Lens fiber major intrinsic protein (Mip) in Mus musculus

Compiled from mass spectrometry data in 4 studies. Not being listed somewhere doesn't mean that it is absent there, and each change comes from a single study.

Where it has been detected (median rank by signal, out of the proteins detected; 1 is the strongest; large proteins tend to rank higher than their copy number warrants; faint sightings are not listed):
lens  #200 of 3100 (2 studies, 100 to 300)
lens fiber cells  #520 of 2300 (1 study)

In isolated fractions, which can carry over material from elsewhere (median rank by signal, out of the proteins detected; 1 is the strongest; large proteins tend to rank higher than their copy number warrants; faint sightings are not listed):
lens, membranes  #21 of 330 (1 study)
lens, cytoskeleton  #32 of 200 (1 study)

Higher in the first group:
postnatal day 1 vs embryonic day 15.5, wild type, in whole lenses of postnatal day 1 C57BL/6J mice vs whole lenses of embryonic day 15.5 C57BL/6J mice: 1.8x (n=3)
postnatal day 30 vs postnatal day 1, wild type, in whole lenses of postnatal day 30 C57BL/6J mice vs whole lenses of postnatal day 1 C57BL/6J mice: 1.7x (n=3)